**Pseudomonas putida tRNA-dihydrouridine synthase B (dusB)**

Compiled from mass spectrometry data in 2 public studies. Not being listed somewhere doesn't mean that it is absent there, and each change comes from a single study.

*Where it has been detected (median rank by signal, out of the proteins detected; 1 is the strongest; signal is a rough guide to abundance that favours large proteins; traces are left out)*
• cultured cells; no. 1700 of 2600 (1 study)

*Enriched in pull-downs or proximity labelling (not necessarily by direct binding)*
• Pseudomonas putida KT2440 cells labeled in situ and enriched on streptavidin | PQQ2 probe vs native PQQ | quantified only in PQQ2 probe (n=4)
• Pseudomonas putida KT2440 cells labeled in situ and enriched on streptavidin | PQQ4 probe vs native PQQ | quantified only in PQQ4 probe (n=4)